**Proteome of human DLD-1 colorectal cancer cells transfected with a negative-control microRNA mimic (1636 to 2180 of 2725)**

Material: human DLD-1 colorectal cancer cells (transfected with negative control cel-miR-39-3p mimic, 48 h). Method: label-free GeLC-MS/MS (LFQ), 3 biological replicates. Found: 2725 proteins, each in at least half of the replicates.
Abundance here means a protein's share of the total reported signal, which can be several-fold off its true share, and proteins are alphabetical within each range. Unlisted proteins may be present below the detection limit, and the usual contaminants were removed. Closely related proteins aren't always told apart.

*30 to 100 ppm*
Aladin (AAAS); AP2-associated protein kinase 1 (AAK1); Angio-associated migratory cell protein (AAMP); Golgi resident protein GCP60 (ACBD3); Acetyl-coenzyme A synthetase, cytoplasmic (ACSS2); Alpha-adducin (ADD1/ADD2); Adipose-secreted signaling protein (ADISSP); Afadin (AFDN); Arf-GAP domain and FG repeat-containing protein 1 (AGFG1); Ferroptosis suppressor protein 1 (AIFM2); Ankyrin repeat and LEM domain-containing protein 2 (ANKLE2); AP-1 complex subunit mu-1 (AP1M1); AP-1 complex subunit mu-2 (AP1M2); AP-3 complex subunit mu-1 (AP3M1/AP3M2); Apolipoprotein L2 (APOL2); Arf-GAP with Rho-GAP domain, ANK repeat and PH domain-containing protein 1 (ARAP1); ADP-ribosylation factor-like protein 1 (ARL1); ADP-ribosylation factor-like protein 8B (ARL8B); Damage-control phosphatase ARMT1 (ARMT1); Aspartyl/asparaginyl beta-hydroxylase (ASPH); Outer mitochondrial transmembrane helix translocase (ATAD1); V-type proton ATPase subunit D (ATP6V1D); V-type proton ATPase subunit H (ATP6V1H); BAR/IMD domain-containing adapter protein 2 (BAIAP2); Apoptosis regulator BAX (BAX); BRCA2 and CDKN1A-interacting protein (BCCIP).
3'(2'),5'-bisphosphate nucleotidase 1 (BPNT1); Macrophage-capping protein (CAPG); Coiled-coil and C2 domain-containing protein 1A (CC2D1A); CD2 antigen cytoplasmic tail-binding protein 2 (CD2BP2); Cyclin-dependent kinase 2 (CDK2); Cyclin-dependent kinase 4 (CDK4/CDK15/CDK14); CDK5 regulatory subunit-associated protein 3 (CDK5RAP3); Cofilin-2 (CFL2); Coiled-coil-helix-coiled-coil-helix domain-containing protein 2 (CHCHD2/CHCHD2P9); Chromodomain-helicase-DNA-binding protein 1 (CHD1); Charged multivesicular body protein 2b (CHMP2B); Calcineurin B homologous protein 1 (CHP1); Cold-inducible RNA-binding protein (CIRBP); Putative lipid scramblase CLPTM1 (CLPTM1); Clusterin (CLU); COP9 signalosome complex subunit 7a (COPS7A); COP9 signalosome complex subunit 8 (COPS8); Coactosin-like protein (COTL1); Cleavage and polyadenylation specificity factor subunit 1 (CPSF1); Carnitine O-acetyltransferase (CRAT); Cullin-3 (CUL3); Cullin-4A (CUL4A); Cytochrome b5 (CYB5A); Dolichyl-diphosphooligosaccharide--protein glycosyltransferase subunit DAD1 (DAD1); Small ribosomal subunit protein mS29 (DAP3); Protein DDI1 homolog 2 (DDI2).
ATP-dependent RNA helicase DDX50 (DDX50); Density-regulated protein (DENR); Dihydrofolate reductase (DHFR/DHFR2); ATP-dependent RNA helicase DHX29 (DHX29); Diablo IAP-binding mitochondrial protein (DIABLO); Disks large homolog 1 (DLG1/DLG2); DnaJ homolog subfamily A member 3, mitochondrial (DNAJA3); Dolichol-phosphate mannosyltransferase subunit 1 (DPM1); Dihydropyrimidinase-related protein 3 (DPYSL3); D-aminoacyl-tRNA deacylase 1 (DTD1); Epidermal growth factor receptor (EGFR/ERBB2); Eukaryotic translation initiation factor 1 (EIF1/EIF1B); Translation initiation factor eIF2B subunit alpha (EIF2B1); Elongator complex protein 3 (ELP3); ER membrane protein complex subunit 1 (EMC1); Ephrin type-A receptor 2 (EPHA2/EPHA6/EPHB2/…); Envoplakin (EVPL/EVPLL); Exosome complex component MTR3 (EXOSC6); Protein FAM98B (FAM98B); FAST kinase domain-containing protein 5, mitochondrial (FASTKD5); NADPH:adrenodoxin oxidoreductase, mitochondrial (FDXR); Flotillin-1 (FLOT1); RNA-binding protein FXR2 (FXR2); UDP-glucose 4-epimerase (GALE); Galactokinase (GALK1); H/ACA ribonucleoprotein complex subunit 1 (GAR1).
Guanine nucleotide-binding protein G(s) subunit alpha isoforms short (GNAS/GNAL); Golgi-associated PDZ and coiled-coil motif-containing protein (GOPC); G-patch domain and KOW motifs-containing protein (GPKOW); Retinoic acid-induced protein 3 (GPRC5A); Transcription initiation factor IIB (GTF2B); Protein HGH1 homolog (HGH1); Hepatocyte growth factor-regulated tyrosine kinase substrate (HGS); Non-histone chromosomal protein HMG-17 (HMGN2/HMGN3); Heterogeneous nuclear ribonucleoprotein L-like (HNRNPLL); Isocitrate dehydrogenase [NAD] subunit gamma, mitochondrial (IDH3G); Isopentenyl-diphosphate Delta-isomerase 1 (IDI1/IDI2); Protein Red (IK); 2-hydroxyacyl-CoA lyase 2 (ILVBL); Inositol monophosphatase 1 (IMPA1); Importin-9 (IPO9); Isochorismatase domain-containing protein 1 (ISOC1); Integrin alpha-3 (ITGA3); Chromosome-associated kinesin KIF4A (KIF4A/KIF4B/KIF6); KIF-binding protein (KIFBP); Kinesin light chain 1 (KLC1); LINE-1 retrotransposable element ORF1 protein (L1RE1); Lysosome-associated membrane glycoprotein 1 (LAMP1); Galectin-3-binding protein (LGALS3BP); LLGL scribble cell polarity complex component 2 (LLGL2); Lipoma-preferred partner (LPP); U6 snRNA-associated Sm-like protein LSm3 (LSM3).
U6 snRNA-associated Sm-like protein LSm4 (LSM4); Lanosterol synthase (LSS); Melanoma-associated antigen D2 (MAGED2/TRO); Mitogen-activated protein kinase 14 (MAPK14); Mitogen-activated protein kinase 3 (MAPK3/MAPK6); Malignant T-cell-amplified sequence 1 (MCTS1); Mediator of DNA damage checkpoint protein 1 (MDC1); LRP chaperone MESD (MESD); Microfibrillar-associated protein 1 (MFAP1); Mitochondrial intermediate peptidase (MIPEP); Large ribosomal subunit protein uL1m (MRPL1); Large ribosomal subunit protein uL11m (MRPL11); Large ribosomal subunit protein bL28m (MRPL28); Large ribosomal subunit protein uL4m (MRPL4); Small ribosomal subunit protein mS23 (MRPS23); Small ribosomal subunit protein mS35 (MRPS35); Small ribosomal subunit protein uS7m (MRPS7); Cytochrome c oxidase subunit 2 (MT-CO2); N-alpha-acetyltransferase 25, NatB auxiliary subunit (NAA25); NEDD8-activating enzyme E1 regulatory subunit (NAE1); Gamma-soluble NSF attachment protein (NAPG); Protein NDRG3 (NDRG3); NADH dehydrogenase [ubiquinone] 1 alpha subcomplex subunit 10, mitochondrial (NDUFA10); NADH dehydrogenase [ubiquinone] iron-sulfur protein 3, mitochondrial (NDUFS3); Negative elongation factor A (NELFA); Negative elongation factor B (NELFB).
60S ribosome subunit biogenesis protein NIP7 homolog (NIP7); 60S ribosomal export protein NMD3 (NMD3); Nucleolar protein 6 (NOL6); Nucleolar protein 14 (NOP14); Nardilysin (NRDC); Nuclear ubiquitous casein and cyclin-dependent kinase substrate 1 (NUCKS1); NudC domain-containing protein 2 (NUDCD2); Acyl-coenzyme A diphosphatase NUDT19 (NUDT19); Nucleoporin NUP188 (NUP188); Nucleoporin Nup43 (NUP43); Nucleoporin p54 (NUP54); UDP-N-acetylglucosamine--peptide N-acetylglucosaminyltransferase 110 kDa subunit (OGT); Poly(A)-specific ribonuclease PARN (PARN); Protein PAT1 homolog 1 (PATL1); Pericentriolar material 1 protein (PCM1); 28 kDa heat- and acid-stable phosphoprotein (PDAP1); PDZ and LIM domain protein 7 (PDLIM7); Protein pelota homolog (PELO); Proline-, glutamic acid- and leucine-rich protein 1 (PELP1); Prefoldin subunit 1 (PFDN1); PIH1 domain-containing protein 1 (PIH1D1); Phosphatidylinositol 5-phosphate 4-kinase type-2 gamma (PIP4K2C); 1-phosphatidylinositol 4,5-bisphosphate phosphodiesterase beta-3 (PLCB3); Procollagen-lysine,2-oxoglutarate 5-dioxygenase 1 (PLOD1); Multifunctional procollagen lysine hydroxylase and glycosyltransferase LH3 (PLOD3); DNA-directed RNA polymerase I subunit RPA1 (POLR1A).
Peptidyl-prolyl cis-trans isomerase G (PPIG); Protein phosphatase 1B (PPM1B); Polyglutamine-binding protein 1 (PQBP1); cAMP-dependent protein kinase catalytic subunit alpha (PRKACA); Pre-mRNA-splicing factor 38A (PRPF38A); Proteasome inhibitor PI31 subunit (PSMF1); Proteasome assembly chaperone 1 (PSMG1); Peptidyl-tRNA hydrolase 2, mitochondrial (PTRH2); Periodic tryptophan protein 2 homolog (PWP2); Partner of Y14 and mago (PYM1); Dihydropteridine reductase (QDPR); Rab3 GTPase-activating protein non-catalytic subunit (RAB3GAP2); Ras-related protein Ral-B (RALB); RNA-binding protein 15 (RBM15); Reticulocalbin-2 (RCN2); Ribosomal oxygenase 2 (RIOX2); Regulator of microtubule dynamics protein 1 (RMDN1); E3 ubiquitin-protein ligase BRE1B (RNF40); Replication protein A 32 kDa subunit (RPA2); RNA polymerase II-associated protein 3 (RPAP3); Large ribosomal subunit protein eL43 (RPL37A/RPL37AP8); Ribosomal protein eS27-like (RPS27L); RRP15-like protein (RRP15); Ribosomal RNA-processing protein 8 (RRP8); RNA polymerase-associated protein RTF1 homolog (RTF1); Replication termination factor 2 (RTF2).
Sorting and assembly machinery component 50 homolog (SAMM50); Small COPII coat GTPase SAR1B (SAR1B); N-terminal kinase-like protein (SCYL1); Nucleoporin SEH1 (SEH1L); Septin-10 (SEPTIN10); Sideroflexin-3 (SFXN3); Endophilin-B2 (SH3GLB2); Superkiller complex protein 8 (SKIC8); SWI/SNF-related matrix-associated actin-dependent regulator of chromatin subfamily E member 1 (SMARCE1); Acid sphingomyelinase-like phosphodiesterase 3b (SMPDL3B); U2 small nuclear ribonucleoprotein B'' (SNRPB2); Small nuclear ribonucleoprotein E (SNRPE); Sorting nexin-1 (SNX1); Sorting nexin-5 (SNX5); SPATS2-like protein (SPATS2L); Sulfide:quinone oxidoreductase, mitochondrial (SQOR); Signal transducing adapter molecule 1 (STAM); Dolichyl-diphosphooligosaccharide--protein glycosyltransferase subunit STT3A (STT3A); Succinate--CoA ligase [GDP-forming] subunit beta, mitochondrial (SUCLG2); Surfeit locus protein 6 (SURF6); Synaptogyrin-2 (SYNGR2); Translational activator of cytochrome c oxidase 1 (TACO1); F-box-like/WD repeat-containing protein TBL1XR1 (TBL1XR1/TBL1Y); Transducin beta-like protein 2 (TBL2); THO complex subunit 2 (THOC2); Transmembrane 9 superfamily member 3 (TM9SF3).
Transmembrane emp24 domain-containing protein 4 (TMED4); Tensin-3 (TNS3/TNS2/TNS1); Torsin-1A-interacting protein 1 (TOR1AIP1); Tropomyosin beta chain (TPM2); Pachytene checkpoint protein 2 homolog (TRIP13); tRNA (adenine(58)-N(1))-methyltransferase non-catalytic subunit TRM6 (TRMT6); Tumor susceptibility gene 101 protein (TSG101); Testis-specific Y-encoded-like protein 1 (TSPYL1); Tetratricopeptide repeat protein 9C (TTC9C); Tubulin beta-2B chain (TUBB2B); Thioredoxin domain-containing protein 9 (TXNDC9); NEDD8-activating enzyme E1 catalytic subunit (UBA3); Ubiquitin-conjugating enzyme E2 D3 (UBE2D3/UBE2D2); Ubiquitin-like domain-containing CTD phosphatase 1 (UBLCP1); UBX domain-containing protein 1 (UBXN1); Protein unc-13 homolog D (UNC13D); WD repeat-containing protein 55 (WDR55); Synaptobrevin homolog YKT6 (YKT6); YLP motif-containing protein 1 (YLPM1); ATP-dependent zinc metalloprotease YME1L1 (YME1L1); Zinc finger CCCH domain-containing protein 11A (ZC3H11A).

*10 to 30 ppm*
ATP-binding cassette sub-family F member 3 (ABCF3); Putative protein-lysine deacylase ABHD14B (ABHD14B); Abl interactor 1 (ABI1); Short/branched chain specific acyl-CoA dehydrogenase, mitochondrial (ACADSB); Long-chain-fatty-acid--CoA ligase 1 (ACSL1); Beta-centractin (ACTR1B); Disintegrin and metalloproteinase domain-containing protein 10 (ADAM10); Protein ELYS (AHCTF1); Adenylate kinase 4, mitochondrial (AK4); Anaphase-promoting complex subunit 7 (ANAPC7); Rabankyrin-5 (ANKFY1); Ankyrin repeat and KH domain-containing protein 1 (ANKHD1); Anillin (ANLN); AP-2 complex subunit alpha-2 (AP2A2); Rho GTPase-activating protein 17 (ARHGAP17); Rho GTPase-activating protein 18 (ARHGAP18); Rho GTPase-activating protein 29 (ARHGAP29).
Rho guanine nucleotide exchange factor 7 (ARHGEF7/ARHGEF6); AT-rich interactive domain-containing protein 1A (ARID1A); ADP-ribosylation factor-like protein 3 (ARL3); Actin-related protein 2/3 complex subunit 1A (ARPC1A); Atlastin-3 (ATL3); Calcium-transporting ATPase type 2C member 1 (ATP2C1); V-type proton ATPase subunit d 1 (ATP6V0D1); Ataxin-2 (ATXN2); Lipid droplet-regulating VLDL assembly factor AUP1 (AUP1); BAR/IMD domain-containing adapter protein 2-like 1 (BAIAP2L1); Pre-mRNA-splicing factor SPF27 (BCAS2); 2-oxoisovalerate dehydrogenase subunit alpha, mitochondrial (BCKDHA); Lys-63-specific deubiquitinase BRCC36 (BRCC3); BRO1 domain-containing protein BROX (BROX); Ester hydrolase C11orf54 (C11orf54); Calcium-regulated heat-stable protein 1 (CARHSP1); Core-binding factor subunit beta (CBFB).
Chromobox protein homolog 1 (CBX1); Coiled-coil domain-containing protein 12 (CCDC12); G2/mitotic-specific cyclin-B1 (CCNB1); CD44 antigen (CD44); Membrane cofactor protein (CD46); Serine/threonine-protein kinase MRCK gamma (CDC42BPG); CUB domain-containing protein 1 (CDCP1); Cadherin-17 (CDH17); CDKN2A-interacting protein (CDKN2AIP); Ceramide synthase 2 (CERS2); Chromatin assembly factor 1 subunit B (CHAF1B); Protein cholesin (CHLSN); Charged multivesicular body protein 2a (CHMP2A); Charged multivesicular body protein 5 (CHMP5); Ceroid-lipofuscinosis neuronal protein 6 (CLN6); Mitochondrial disaggregase (CLPB); Clathrin light chain B (CLTB).
Carboxymethylenebutenolidase homolog (CMBL); CCR4-NOT transcription complex subunit 2 (CNOT2); Coatomer subunit gamma-2 (COPG2); Cytochrome c oxidase assembly protein COX20, mitochondrial (COX20); Cytochrome c oxidase subunit 6C (COX6C); Serine/threonine-protein phosphatase CPPED1 (CPPED1); Cleavage and polyadenylation specificity factor subunit 2 (CPSF2); Crk-like protein (CRKL); Cartilage-associated protein (CRTAP); Tyrosine-protein kinase CSK (CSK/MATK); Cleavage stimulation factor subunit 1 (CSTF1); Lysosomal protective protein (CTSA); Cytochrome b-245 light chain (CYBA); CXXC motif containing zinc binding protein (CZIB); Dystroglycan 1 (DAG1); Lipoamide acyltransferase component of branched-chain alpha-keto acid dehydrogenase complex, mitochondrial (DBT); Deoxycytidine kinase (DCK).
Dynactin subunit 4 (DCTN4); DCN1-like protein 5 (DCUN1D5/DCUN1D4); L-xylulose reductase (DCXR); Probable ATP-dependent RNA helicase DDX10 (DDX10); Probable ATP-dependent RNA helicase DDX20 (DDX20); Probable ATP-dependent RNA helicase DDX41 (DDX41); Probable ATP-dependent RNA helicase DDX52 (DDX52); 7-dehydrocholesterol reductase (DHCR7); Dehydrogenase/reductase SDR family member 7 (DHRS7); Pre-mRNA-splicing factor ATP-dependent RNA helicase DHX16 (DHX16); Dipeptidyl peptidase 9 (DPP9); Developmentally-regulated GTP-binding protein 2 (DRG2); Dual specificity protein phosphatase 12 (DUSP12); Dual specificity protein phosphatase 3 (DUSP3); Elongation factor 1-alpha 2 (EEF1A2); Elongator complex protein 2 (ELP2); Endoplasmic reticulum membrane protein complex subunit 7 (EMC7).
Endonuclease domain-containing 1 protein (ENDOD1); Exocyst complex component 4 (EXOC4); Exosome complex component RRP41 (EXOSC4); Exosome complex component RRP42 (EXOSC7); Exosome complex component RRP43 (EXOSC8); Junctional adhesion molecule A (F11R); Oxaloacetate tautomerase FAHD1, mitochondrial (FAHD1); Protein FAM91A1 (FAM91A1/LINC00869); Pre-mRNA 3'-end-processing factor FIP1 (FIP1L1); Peptidyl-prolyl cis-trans isomerase FKBP11 (FKBP11); FK506-binding protein 15 (FKBP15); Peptidyl-prolyl cis-trans isomerase FKBP2 (FKBP2); Peptidyl-prolyl cis-trans isomerase FKBP8 (FKBP8); Fibronectin (FN1); Plasma alpha-L-fucosidase (FUCA2); Gem-associated protein 4 (GEMIN4); Gamma-glutamylcyclotransferase (GGCT).
GRB10-interacting GYF protein 2 (GIGYF2); Golgi apparatus protein 1 (GLG1); Mannose-1-phosphate guanylyltransferase catalytic subunit beta (GMPPB); Golgin subfamily A member 2 (GOLGA2); Glycogen synthase kinase-3 beta (GSK3B); General transcription factor 3C polypeptide 5 (GTF3C5); Guanylate kinase (GUK1); Histone H1.3 (H1-3); Histone deacetylase 1 (HDAC1); 5'-deoxynucleotidase HDDC2 (HDDC2); Heme-binding protein 1 (HEBP1); Protein HEXIM1 (HEXIM1); 3-hydroxyisobutyryl-CoA hydrolase, mitochondrial (HIBCH); 15-hydroxyprostaglandin dehydrogenase [NAD(+)] (HPGD); Very-long-chain 3-oxoacyl-CoA reductase (HSD17B12); 17S U2 SnRNP complex component HTATSF1 (HTATSF1); Insulin-like growth factor 2 mRNA-binding protein 3 (IGF2BP3).
U3 small nucleolar ribonucleoprotein protein IMP4 (IMP4); Interferon regulatory factor 2-binding protein 2 (IRF2BP2); Inosine triphosphate pyrophosphatase (ITPA); Isovaleryl-CoA dehydrogenase, mitochondrial (IVD); Influenza virus NS1A-binding protein (IVNS1ABP); Protein IWS1 homolog (IWS1); Bifunctional arginine demethylase and lysyl-hydroxylase JMJD6 (JMJD6); Alpha-ketoglutarate dehydrogenase component 4 (KGD4); GTPase KRas (KRAS/NRAS); Protein KRI1 homolog (KRI1); Ragulator complex protein LAMTOR3 (LAMTOR3); Leucine--tRNA ligase, mitochondrial (LARS2); Lysocardiolipin acyltransferase 1 (LCLAT1); DNA ligase 3 (LIG3); LIM and senescent cell antigen-like-containing domain protein 1 (LIMS1/LIMS3/LIMS4/…); Lysophosphatidylcholine acyltransferase 1 (LPCAT1); Leucine-rich repeat-containing protein 40 (LRRC40).
Large subunit GTPase 1 homolog (LSG1); Protein LSM14 homolog A (LSM14A); U6 snRNA-associated Sm-like protein LSm6 (LSM6); Putative RNA-binding protein Luc7-like 1 (LUC7L); Leucine zipper protein 1 (LUZP1); Tyrosine-protein kinase Lyn (LYN/HCK/LCK); MARCKS-related protein (MARCKSL1); Protein MEMO1 (MEMO1); N(6)-adenosine-methyltransferase catalytic subunit METTL3 (METTL3); Protein MIX23 (MIX23); Double-strand break repair protein MRE11 (MRE11); Large ribosomal subunit protein uL14m (MRPL14); Large ribosomal subunit protein uL16m (MRPL16); Large ribosomal subunit protein mL45 (MRPL45); Large ribosomal subunit protein mL46 (MRPL46); Small ribosomal subunit protein mS40 (MRPS18B); Small ribosomal subunit protein uS2m (MRPS2).
Large ribosomal subunit protein mL65 (MRPS30); Small ribosomal subunit protein mS31 (MRPS31); Small ribosomal subunit protein mS34 (MRPS34); Ribosome-recycling factor, mitochondrial (MRRF); RNA-binding protein Musashi homolog 2 (MSI2); Poly(A) RNA polymerase, mitochondrial (MTPAP); Metaxin-1 (MTX1); Diphosphomevalonate decarboxylase (MVD); NADH dehydrogenase [ubiquinone] 1 alpha subcomplex subunit 13 (NDUFA13); NADH dehydrogenase [ubiquinone] 1 alpha subcomplex subunit 9, mitochondrial (NDUFA9); NADH dehydrogenase [ubiquinone] 1 beta subcomplex subunit 6 (NDUFB6); NADH dehydrogenase [ubiquinone] flavoprotein 2, mitochondrial (NDUFV2); Negative elongation factor C/D (NELFCD); Negative elongation factor E (NELFE); Cysteine desulfurase (NFS1); NHL repeat-containing protein 2 (NHLRC2); H/ACA ribonucleoprotein complex subunit 2 (NHP2).
NIF3-like protein 1 (NIF3L1); Protein NipSnap homolog 2 (NIPSNAP2); NF-kappa-B-repressing factor (NKRF); Nucleolar protein 10 (NOL10); Nucleolar protein 11 (NOL11); Ribosome biogenesis protein NOP53 (NOP53); Nucleolar protein 9 (NOP9); Nitric oxide synthase-interacting protein (NOSIP); Ribosyldihydronicotinamide dehydrogenase [quinone] (NQO2); N-terminal Xaa-Pro-Lys N-methyltransferase 1 (NTMT1); Diphosphoinositol polyphosphate phosphohydrolase 2 (NUDT4/NUDT11/NUDT10); Nuclear pore complex protein Nup160 (NUP160); Nuclear pore complex protein Nup88 (NUP88); Nucleoredoxin (NXN); Prolyl 3-hydroxylase OGFOD1 (OGFOD1); Opioid growth factor receptor (OGFR); Oxysterol-binding protein-related protein 8 (OSBPL8/OSBPL5).
Serine/threonine-protein kinase OSR1 (OXSR1); Serine/threonine-protein kinase PAK 1 (PAK1); Alpha-parvin (PARVA); PRKC apoptosis WT1 regulator protein (PAWR); PCNA-associated factor (PCLAF); Choline-phosphate cytidylyltransferase A (PCYT1A/PCYT1B); [Pyruvate dehydrogenase [acetyl-transferring]]-phosphatase 1, mitochondrial (PDP1); Sister chromatid cohesion protein PDS5 homolog B (PDS5B); Profilin-2 (PFN2); Phosphatidylinositol-binding clathrin assembly protein (PICALM); Phosphoinositide 3-kinase regulatory subunit 4 (PIK3R4); 1-phosphatidylinositol 4,5-bisphosphate phosphodiesterase gamma-1 (PLCG1); DNA polymerase delta subunit 2 (POLD2); DNA polymerase epsilon subunit 3 (POLE3); DNA-directed RNA polymerases I, II, and III subunit RPABC3 (POLR2H); Serum paraoxonase/arylesterase 2 (PON2); Periphilin-1 (PPHLN1).
Peptidyl-prolyl cis-trans isomerase-like 4 (PPIL4); Serine/threonine-protein phosphatase 1 regulatory subunit 10 (PPP1R10); Protein phosphatase 3 catalytic subunit alpha (PPP3CA/PPP3CB); Serine/threonine-protein phosphatase 4 catalytic subunit (PPP4C); Serine/threonine-protein phosphatase 4 regulatory subunit 3A (PPP4R3A/PPP4R3B); Guanine nucleotide-exchange factor SEC12 (PREB); Prolyl endopeptidase-like (PREPL); 5'-AMP-activated protein kinase catalytic subunit alpha-1 (PRKAA1); Endothelial protein C receptor (PROCR); Prosaposin (PSAP); Small ribosomal subunit protein mS39 (PTCD3); N-acetyltaurine hydrolase (PTER); Prostaglandin E synthase 2 (PTGES2); Tyrosine-protein phosphatase non-receptor type 23 (PTPN23); Periodic tryptophan protein 1 homolog (PWP1); Pyrroline-5-carboxylate reductase 3 (PYCR3); Queuosine 5'-phosphate N-glycosylase/hydrolase (QNG1).
Ras-related protein Rab-27B (RAB27B); Ras-related protein Rab-35 (RAB35); Ras-related protein Rab-5A (RAB5A); Geranylgeranyl transferase type-2 subunit beta (RABGGTB); Rab-like protein 6 (RABL6); Rac GTPase-activating protein 1 (RACGAP1); Double-strand-break repair protein rad21 homolog (RAD21/RAD21L1); RNA-binding protein 33 (RBM33); RNA 3'-terminal phosphate cyclase-like protein (RCL1); Transcription factor p65 (RELA); 2-iminobutanoate/2-iminopropanoate deaminase (RIDA); Regulator of microtubule dynamics protein 3 (RMDN3); Ribonuclease H2 subunit A (RNASEH2A); Ribonuclease H2 subunit B (RNASEH2B); E3 ubiquitin-protein ligase BRE1A (RNF20); mRNA cap guanine-N(7) methyltransferase (RNMT); Ribose-5-phosphate isomerase (RPIA).
Ras-related protein R-Ras2 (RRAS2); Ras suppressor protein 1 (RSU1); Protein S100-A11 (S100A11); Protein S100-A13 (S100A13); Scaffold attachment factor B2 (SAFB2); Specifically androgen-regulated gene protein (SARG); Lysosome membrane protein 2 (SCARB2); Stromal cell-derived factor 2-like protein 1 (SDF2L1); Protein transport protein Sec24A (SEC24A); Translocation protein SEC62 (SEC62); Selenide, water dikinase 1 (SEPHS1); Splicing factor 3B subunit 5 (SF3B5); Splicing factor 3B subunit 6 (SF3B6); SH3 domain-binding glutamic acid-rich-like protein 3 (SH3BGRL3); Sigma non-opioid intracellular receptor 1 (SIGMAR1); Paired amphipathic helix protein Sin3a (SIN3A); Monocarboxylate transporter 4 (SLC16A3).
Mitochondrial dicarboxylate carrier (SLC25A10); SLC35A4 upstream open reading frame protein (SLC35A4); Kanadaptin (SLC4A1AP); Stromal membrane-associated protein 1 (SMAP1); SWI/SNF-related matrix-associated actin-dependent regulator of chromatin subfamily D member 2 (SMARCD2/SMARCD3); Synaptosomal-associated protein 29 (SNAP29); Small nuclear ribonucleoprotein F (SNRPF); Sorbin and SH3 domain-containing protein 1 (SORBS1); 28S rRNA (uridine-N(3))-methyltransferase (SPOUT1); Signal recognition particle subunit SRP54 (SRP54); Stromal interaction molecule 1 (STIM1); Syntaxin-12 (STX12); Syntaxin-3 (STX3); Syntaxin-4 (STX4); Sulfotransferase 1A1 (SULT1A1/SULT1A2); Inactive C-alpha-formylglycine-generating enzyme 2 (SUMF2); Polycomb protein SUZ12 (SUZ12).
Tubulin-specific chaperone D (TBCD); Ribosome quality control complex subunit TCF25 (TCF25); THO complex subunit 5 (THOC5); Putative divalent cation/proton antiporter TMEM165 (TMEM165); Transmembrane protein 214 (TMEM214); Thioredoxin-related transmembrane protein 2 (TMX2); Trafficking protein particle complex subunit 3 (TRAPPC3); Tripartite motif-containing protein 16 (TRIM16/TRIM16L); tRNA (adenine(58)-N(1))-methyltransferase catalytic subunit TRMT61A (TRMT61A); CCA tRNA nucleotidyltransferase 1, mitochondrial (TRNT1); U5 small nuclear ribonucleoprotein TSSC4 (TSSC4); Gamma-taxilin (TXLNG); Ubiquitin-conjugating enzyme E2 C (UBE2C); Ubiquitin-conjugating enzyme E2 E2 (UBE2E2/UBE2E3/UBE2E1); Ubiquitin-conjugating enzyme E2 S (UBE2S); Ubiquitin-conjugating enzyme E2 Z (UBE2Z); Ubiquitin domain-containing protein UBFD1 (UBFD1).
UBX domain-containing protein 4 (UBXN4); Uridine-cytidine kinase 2 (UCK2); Cytochrome b-c1 complex subunit 6, mitochondrial (UQCRH); Cytochrome b-c1 complex subunit 8 (UQCRQ); Ubiquitin carboxyl-terminal hydrolase 15 (USP15); Ubiquitin carboxyl-terminal hydrolase 47 (USP47); U3 small nucleolar RNA-associated protein 4 homolog (UTP4); U3 small nucleolar RNA-associated protein 6 homolog (UTP6); Vesicle-associated membrane protein 3 (VAMP3/VAMP2); Synaptic vesicle membrane protein VAT-1 homolog (VAT1); Vacuolar protein sorting-associated protein 45 (VPS45); Vacuolar protein sorting-associated protein 51 homolog (VPS51); Actin nucleation-promoting factor WASL (WASL); WD repeat and HMG-box DNA-binding protein 1 (WDHD1); WD repeat-containing protein 18 (WDR18); WD repeat-containing protein 46 (WDR46); WD repeat-containing protein 74 (WDR74).
Wolframin (WFS1); Serine/threonine-protein kinase WNK1 (WNK1); Pre-mRNA-splicing factor SYF1 (XAB2); Tyrosine-protein kinase Yes (YES1); YTH domain-containing protein 1 (YTHDC1); Zinc finger CCCH domain-containing protein 18 (ZC3H18); Zinc finger protein-like 1 (ZFPL1); Zinc finger protein 638 (ZNF638); Protein ZNRD2 (ZNRD2); Zinc finger protein ZPR1 (ZPR1).